## Ran GTPase activating protein 1 (RANGAP1) in Equus caballus

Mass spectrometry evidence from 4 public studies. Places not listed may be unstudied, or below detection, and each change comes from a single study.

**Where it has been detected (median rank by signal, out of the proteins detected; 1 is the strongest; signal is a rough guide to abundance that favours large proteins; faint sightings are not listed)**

• myofibroblasts; no. 1000 of 3200 (1 study)
• superficial digital flexor tendon; no. 2000 of 4600 (1 study)
• common digital extensor tendon; no. 2100 of 3800 (1 study)
• right atrium; no. 2300 of 4800 (1 study)
• right ventricle; no. 2400 of 4600 (1 study)
• left atrium; no. 2400 of 4500 (1 study)
• articular cartilage; no. 2000 of 3000 (1 study)
• deep digital flexor tendon; no. 2300 of 3900 (1 study)
• left ventricle; no. 2500 of 4500 (1 study)